# APZ42_028283 – Ubiquitin-like modifier-activating enzyme 5 in Daphnia magna

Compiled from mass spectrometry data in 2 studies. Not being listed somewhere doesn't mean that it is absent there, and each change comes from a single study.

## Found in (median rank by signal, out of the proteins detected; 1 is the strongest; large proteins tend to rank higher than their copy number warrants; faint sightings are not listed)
gut	rank 2000 of 5000 (1 study)
whole organism	rank 1500 of 2300 (1 study)
whole body	rank 2000 of 4400 (1 study)